== Fission yeast proteins captured by an alkyne-tagged NSF probe, with and without 30 µM free NSF competitor ==

Nitrogen signaling factor (NSF) is an oxylipin that Schizosaccharomyces pombe cells secrete and respond to when regulating nitrogen source use. Beads carrying an alkyne-tagged NSF probe were used to pull proteins out of whole-cell lysate. Some lysate was first treated with untagged NSF at a moderate concentration, which competes for specific binding sites on NSF-binding proteins.

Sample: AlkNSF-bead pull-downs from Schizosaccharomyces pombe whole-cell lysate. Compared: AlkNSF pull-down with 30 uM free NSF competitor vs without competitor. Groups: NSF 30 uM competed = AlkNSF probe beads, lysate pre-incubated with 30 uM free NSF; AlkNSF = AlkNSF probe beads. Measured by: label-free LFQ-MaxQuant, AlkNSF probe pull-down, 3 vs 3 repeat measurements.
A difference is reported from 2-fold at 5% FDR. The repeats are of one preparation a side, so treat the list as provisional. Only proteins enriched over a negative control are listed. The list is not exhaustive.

Of 880 proteins tested, none was higher and 2 lower in “NSF 30 uM competed” than in “AlkNSF”.

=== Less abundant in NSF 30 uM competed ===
Myosin-51 (myo51) [O74805]: 13-fold, 3/3 agree, q=8e-06; NADPH-dependent 1-acyldihydroxyacetone phosphate reductase (ayr1) [Q09851]: 2.8-fold, 3/3 agree, q=0.008.

The lipid-metabolic reductase Ayr1 and the class V myosin Myo51 both fall when free NSF is added, Myo51 more strongly. These are captures from lysate, so direct binding is not established. The replicates are technical repeats of pull-downs from lysate, not independent cultures.